# CL 18:2_18:1_16:1_18:1

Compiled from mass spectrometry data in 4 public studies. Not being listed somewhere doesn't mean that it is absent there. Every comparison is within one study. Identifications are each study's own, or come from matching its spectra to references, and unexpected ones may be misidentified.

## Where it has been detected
- A549 cells (Homo sapiens) | 1 study
- LS174T cells (Homo sapiens) | 1 study
- RCC4 cells (Homo sapiens) | 1 study
- liver (Mus musculus) | 1 study
- bone marrow-derived macrophages (Mus musculus) | 1 study